Bacillus subtilis yrkD, Uncharacterized protein YrkD

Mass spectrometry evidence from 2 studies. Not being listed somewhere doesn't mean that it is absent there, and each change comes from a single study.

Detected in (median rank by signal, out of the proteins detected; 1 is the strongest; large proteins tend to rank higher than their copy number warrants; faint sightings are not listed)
- cultured cells; #990 of 1900 (2 studies, 870 to 1100)

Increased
- 3% ethanol (60 min) vs untreated, in stressosome deletion strain, in Bacillus subtilis PY79 cells with clean deletion of rsbRA-rsbS and all other stressosome components: 2.1× (n=3)
- 3% ethanol (60 min) vs untreated, in rsbRA/rsbS stop-codon strain, in Bacillus subtilis PY79 cells with stop codons in rsbRA and rsbS and deletion of other stressosome components: 2.7× (n=3)

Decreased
- transition phase vs late exponential phase, (p)ppGpp0 ymcA double mutant, in Bacillus subtilis 168 cells grown in LB: 1.9× (n=4)